**Proteome of mouse E14 embryonic stem cells in G1 phase (rows 1–264 of 6350)**

Mouse E14 embryonic stem cells were grown in serum with leukaemia inhibitory factor, which keeps them pluripotent. The asynchronous cells were fixed and stained, and the G1-phase population was isolated by flow sorting on DNA content. Embryonic stem cells divide very quickly and have an unusually short G1 phase.

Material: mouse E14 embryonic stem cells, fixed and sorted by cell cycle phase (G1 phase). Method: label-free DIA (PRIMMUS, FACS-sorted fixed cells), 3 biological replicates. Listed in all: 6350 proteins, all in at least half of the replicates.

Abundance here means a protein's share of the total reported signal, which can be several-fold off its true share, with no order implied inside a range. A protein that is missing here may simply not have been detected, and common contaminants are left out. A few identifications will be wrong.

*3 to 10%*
Histone H4 (H4c1).

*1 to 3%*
Actin, cytoplasmic 1 (Actb/Actg1); Elongation factor 1-alpha 1 (Eef1a1); Glyceraldehyde-3-phosphate dehydrogenase (Gapdh); Histone H1.3 (H1-3); Histone H2AX (H2ax); Histone H2B type 1-B (H2bc3); Histone H3.1 (H3c1/H3c2); Heat shock protein HSP 90-beta (Hsp90ab1).

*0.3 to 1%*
ATP synthase F(1) complex subunit alpha, mitochondrial (Atp5f1a); Elongation factor 2 (Eef2); Eukaryotic initiation factor 4A-I (Eif4a1); Alpha-enolase (Eno1); Ubiquitin-like FUBI-ribosomal protein eS30 fusion protein (Fau); Histone H1.5 (H1-5); Histone H2A type 1-F (Hist1h2af); Heterogeneous nuclear ribonucleoprotein A1 (Hnrnpa1); Heterogeneous nuclear ribonucleoproteins A2/B1 (Hnrnpa2b1); Heat shock protein HSP 90-alpha (Hsp90aa1); Heat shock cognate 71 kDa protein (Hspa8); 60 kDa heat shock protein, mitochondrial (Hspd1); Nucleolin (Ncl); Nucleoside diphosphate kinase B (Nme2); Nucleophosmin (Npm1); Pyruvate kinase PKM (Pkm); Peptidyl-prolyl cis-trans isomerase A (Ppia).
Peroxiredoxin-1 (Prdx1); Small ribosomal subunit protein RACK1 (Rack1); Large ribosomal subunit protein eL13 (Rpl13); Large ribosomal subunit protein eL14 (Rpl14); Large ribosomal subunit protein uL22 (Rpl17); Large ribosomal subunit protein uL23 (Rpl23a); Large ribosomal subunit protein eL27 (Rpl27); Large ribosomal subunit protein uL15 (Rpl27a); Large ribosomal subunit protein eL31 (Rpl31); Large ribosomal subunit protein uL29 (Rpl35); Large ribosomal subunit protein uL4 (Rpl4); Large ribosomal subunit protein eL6 (Rpl6); Large ribosomal subunit protein uL30 (Rpl7); Large ribosomal subunit protein eL8 (Rpl7a); Large ribosomal subunit protein uL2 (Rpl8); Small ribosomal subunit protein uS11 (Rps14); Small ribosomal subunit protein uS5 (Rps2).
Small ribosomal subunit protein eS25 (Rps25); Small ribosomal subunit protein eS26 (Rps26); Ubiquitin-ribosomal protein eS31 fusion protein (Rps27a); Small ribosomal subunit protein eS28 (Rps28); Small ribosomal subunit protein uS3 (Rps3); Small ribosomal subunit protein eS1 (Rps3a); Small ribosomal subunit protein eS6 (Rps6); Small ribosomal subunit protein eS7 (Rps7); Small ribosomal subunit protein eS8 (Rps8); Small ribosomal subunit protein uS4 (Rps9); Transcription intermediary factor 1-beta (Trim28); Tubulin alpha-1A chain (Tuba1a); Tubulin alpha-4A chain (Tuba4a); Tubulin beta-5 chain (Tubb5).

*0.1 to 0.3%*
Actin, alpha skeletal muscle (Acta1); Fructose-bisphosphate aldolase A (Aldoa); ATP synthase F(1) complex catalytic subunit beta, mitochondrial (Atp5f1b); T-complex protein 1 subunit gamma (Cct3); T-complex protein 1 subunit delta (Cct4); T-complex protein 1 subunit zeta (Cct6a); T-complex protein 1 subunit theta (Cct8); Cofilin-1 (Cfl1); Spliceosome RNA helicase Ddx39b (Ddx39b); Probable ATP-dependent RNA helicase DDX5 (Ddx5); Elongation factor 1-beta (Eef1b); Elongation factor 1-gamma (Eef1g); Eukaryotic translation initiation factor 5A-1 (Eif5a); rRNA 2'-O-methyltransferase fibrillarin (Fbl); RNA-binding protein FUS (Fus); Ras GTPase-activating protein-binding protein 1 (G3bp1); Histone H1.1 (H1-1); Histone H1.4 (H1-4); Histone H2A.Z (H2az1/H2az2); High mobility group protein HMG-I/HMG-Y (Hmga1); Heterogeneous nuclear ribonucleoprotein A3 (Hnrnpa3); Heterogeneous nuclear ribonucleoprotein A/B (Hnrnpab).
Heterogeneous nuclear ribonucleoproteins C1/C2 (Hnrnpc); Heterogeneous nuclear ribonucleoprotein D0 (Hnrnpd); Heterogeneous nuclear ribonucleoprotein K (Hnrnpk); Heterogeneous nuclear ribonucleoprotein U (Hnrnpu); Endoplasmin (Hsp90b1); Heat shock protein beta-1 (Hspb1); 10 kDa heat shock protein, mitochondrial (Hspe1); L-lactate dehydrogenase A chain (Ldha); Macrophage migration inhibitory factor (Mif); Myb-binding protein 1A (Mybbp1a); Nascent polypeptide-associated complex subunit alpha, muscle-specific form (Naca); Nucleosome assembly protein 1-like 1 (Nap1l1); Nuclear pore complex protein Nup85 (Nup85); Polyadenylate-binding protein 1 (Pabpc1); Protein disulfide-isomerase A3 (Pdia3); Profilin-1 (Pfn1); Phosphoglycerate kinase 1 (Pgk1); Phosphoinositide 3-kinase adapter protein 1 (Pik3ap1); GTP-binding nuclear protein Ran (Ran); Large ribosomal subunit protein uL1 (Rpl10a); Large ribosomal subunit protein uL5 (Rpl11); Large ribosomal subunit protein uL11 (Rpl12).
Large ribosomal subunit protein uL13 (Rpl13a); Large ribosomal subunit protein eL15 (Rpl15); Large ribosomal subunit protein eL18 (Rpl18); Large ribosomal subunit protein eL19 (Rpl19); Large ribosomal subunit protein eL22 (Rpl22); Large ribosomal subunit protein uL14 (Rpl23); Large ribosomal subunit protein eL24 (Rpl24); Large ribosomal subunit protein uL24 (Rpl26); Large ribosomal subunit protein eL28 (Rpl28); Large ribosomal subunit protein uL3 (Rpl3); Large ribosomal subunit protein eL34 (Rpl34); Large ribosomal subunit protein eL33 (Rpl35a); Large ribosomal subunit protein eL36 (Rpl36); Large ribosomal subunit protein uL18 (Rpl5); Large ribosomal subunit protein uL6 (Rpl9); Large ribosomal subunit protein uL10 (Rplp0); Large ribosomal subunit protein P2 (Rplp2); Small ribosomal subunit protein eS10 (Rps10); Small ribosomal subunit protein uS17 (Rps11); Small ribosomal subunit protein eS12 (Rps12); Small ribosomal subunit protein uS15 (Rps13); Small ribosomal subunit protein uS19 (Rps15).
Small ribosomal subunit protein uS8 (Rps15a); Small ribosomal subunit protein uS9 (Rps16); Small ribosomal subunit protein uS13 (Rps18); Small ribosomal subunit protein eS19 (Rps19); Small ribosomal subunit protein uS10 (Rps20); Small ribosomal subunit protein eS21 (Rps21); Small ribosomal subunit protein uS12 (Rps23); Small ribosomal subunit protein eS4 (Rps4x); Small ribosomal subunit protein uS2 (Rpsa); Reticulon-4 (Rtn4); SERPINE1 mRNA-binding protein 1 (Serbp1); 14-3-3 protein sigma (Sfn); Splicing factor, proline- and glutamine-rich (Sfpq); ADP/ATP translocase 2 (Slc25a5); Small nuclear ribonucleoprotein-associated protein B (Snrpb); Small nuclear ribonucleoprotein Sm D3 (Snrpd3); Serine/arginine-rich splicing factor 1 (Srsf1); Serine/arginine-rich splicing factor 2 (Srsf2); Activated RNA polymerase II transcriptional coactivator p15 (Sub1); Tropomyosin alpha-3 chain (Tpm3); Tubulin beta-4B chain (Tubb4b); Y-box-binding protein 1 (Ybx1).
14-3-3 protein epsilon (Ywhae).

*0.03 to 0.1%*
Alpha-actinin-4 (Actn4); Adenosylhomocysteinase (Ahcy); Adenylate kinase 2, mitochondrial (Ak2); Aldo-keto reductase family 1 member B1 (Akr1b1); THO complex subunit 4 (Alyref); ATP synthase F(0) complex subunit g, mitochondrial (Atp5mg); ATP synthase peripheral stalk subunit d, mitochondrial (Atp5pd); Transcription factor BTF3 (Btf3); Complement component 1 Q subcomponent-binding protein, mitochondrial (C1qbp); Calcyclin-binding protein (Cacybp); Calreticulin (Calr); Calnexin (Canx); Caprin-1 (Caprin1); T-complex protein 1 subunit beta (Cct2); T-complex protein 1 subunit epsilon (Cct5); T-complex protein 1 subunit eta (Cct7); Cyclin-dependent kinase 1 (Cdk1); Creatine kinase B-type (Ckb); Calponin-3 (Cnn3); Cytochrome c oxidase subunit 5A, mitochondrial (Cox5a); Centrosomal P4.1-associated protein (Cpap); Nucleolar RNA helicase 2 (Ddx21); ATP-dependent RNA helicase DDX3X (Ddx3x); Elongation factor 1-delta (Eef1d); Eukaryotic translation initiation factor 1 (Eif1); Eukaryotic translation initiation factor 2 subunit 2 (Eif2s2); Eukaryotic translation initiation factor 3 subunit G (Eif3g); Eukaryotic translation initiation factor 4B (Eif4b).
Peptidyl-prolyl cis-trans isomerase FKBP3 (Fkbp3); Peptidyl-prolyl cis-trans isomerase FKBP4 (Fkbp4); Fascin (Fscn1); RNA-binding protein FXR1 (Fxr1); Gamma-aminobutyric acid receptor-associated protein-like 2 (Gabarapl2); Glutaredoxin-3 (Glrx3); Glutathione S-transferase A4 (Gsta4); Histone H1.2 (H1-2); Hepatoma-derived growth factor (Hdgf); Adenosine 5'-monophosphoramidase HINT1 (Hint1); High mobility group protein B1 (Hmgb1); High mobility group protein B2 (Hmgb2); Heterogeneous nuclear ribonucleoprotein D-like (Hnrnpdl); Heterogeneous nuclear ribonucleoprotein F (Hnrnpf); Heterogeneous nuclear ribonucleoprotein M (Hnrnpm); Heat shock 70 kDa protein 4 (Hspa4); Endoplasmic reticulum chaperone BiP (Hspa5); Stress-70 protein, mitochondrial (Hspa9); Insulin-like growth factor 2 mRNA-binding protein 1 (Igf2bp1); Inosine-5'-monophosphate dehydrogenase 2 (Impdh2); Far upstream element-binding protein 2 (Khsrp); Importin subunit beta-1 (Kpnb1); Lamin-B1 (Lmnb1); Lamin-B2 (Lmnb2); S-adenosylmethionine synthase isoform type-2 (Mat2a); DNA replication licensing factor MCM3 (Mcm3); DNA replication licensing factor MCM5 (Mcm5); Malate dehydrogenase, mitochondrial (Mdh2).
C-1-tetrahydrofolate synthase, cytoplasmic (Mthfd1); Nuclear autoantigenic sperm protein (Nasp); Nucleolar and coiled-body phosphoprotein 1 (Nolc1); Non-POU domain-containing octamer-binding protein (Nono); Nuclear migration protein nudC (Nudc); Proliferation-associated protein 2G4 (Pa2g4); Bifunctional phosphoribosylaminoimidazole carboxylase/phosphoribosylaminoimidazole succinocarboxamide synthetase (Paics); Parkinson disease protein 7 homolog (Park7); Poly(rC)-binding protein 1 (Pcbp1); Poly(rC)-binding protein 2 (Pcbp2); Proliferating cell nuclear antigen (Pcna); Phosphatidylethanolamine-binding protein 1 (Pebp1); Phosphoglycerate mutase 1 (Pgam1); Prohibitin 1 (Phb1); Prohibitin-2 (Phb2); Peptidyl-prolyl cis-trans isomerase B (Ppib); Peptidyl-prolyl cis-trans isomerase D (Ppid); Peroxiredoxin-6 (Prdx6); Proteasome subunit alpha type-1 (Psma1); Polypyrimidine tract-binding protein 1 (Ptbp1); Prostaglandin E synthase 3 (Ptges3); Ran-specific GTPase-activating protein (Ranbp1); Histone-binding protein RBBP7 (Rbbp7); Protein RCC2 (Rcc2); Large ribosomal subunit protein uL16 (Rpl10); Large ribosomal subunit protein eL20 (Rpl18a); Large ribosomal subunit protein eL21 (Rpl21); Large ribosomal subunit protein eL29 (Rpl29).
Large ribosomal subunit protein eL32 (Rpl32); Large ribosomal subunit protein eL38 (Rpl38); Large ribosomal subunit protein P1 (Rplp1); Small ribosomal subunit protein eS17 (Rps17); Small ribosomal subunit protein eS24 (Rps24); Small ribosomal subunit protein uS7 (Rps5); Ribosomal L1 domain-containing protein 1 (Rsl1d1); O-phosphoseryl-tRNA(Sec) selenium transferase (Sepsecs); Protein SET (Set); U1 small nuclear ribonucleoprotein 70 kDa (Snrnp70); Small nuclear ribonucleoprotein Sm D2 (Snrpd2); Small nuclear ribonucleoprotein E (Snrpe); Serine/arginine-rich splicing factor 3 (Srsf3); Serine/arginine-rich splicing factor 6 (Srsf6); Serine/arginine-rich splicing factor 7 (Srsf7); Hsc70-interacting protein (St13); Stress-induced-phosphoprotein 1 (Stip1); Small ubiquitin-related modifier 2 (Sumo2); Heterogeneous nuclear ribonucleoprotein Q (Syncrip); Transaldolase (Taldo1); T-complex protein 1 subunit alpha (Tcp1); Mitochondrial import inner membrane translocase subunit Tim13 (Timm13); Transketolase (Tkt); Mitochondrial import receptor subunit TOM20 homolog (Tomm20); DNA topoisomerase 2-alpha (Top2a); Tubulin beta-6 chain (Tubb6); Thioredoxin (Txn); U2 snRNP-associated SURP motif-containing protein (U2surp).
Undifferentiated embryonic cell transcription factor 1 (Utf1); Transitional endoplasmic reticulum ATPase (Vcp); Vimentin (Vim); Y-box-binding protein 3 (Ybx3); 14-3-3 protein gamma (Ywhag); 14-3-3 protein zeta/delta (Ywhaz).

Histones, ribosomal proteins, chaperones and glycolytic enzymes dominate, reflecting a fast-growing cell with high protein synthesis. The transcriptional corepressor TRIM28, which silences retroelements in embryonic cells, is also among the most abundant proteins.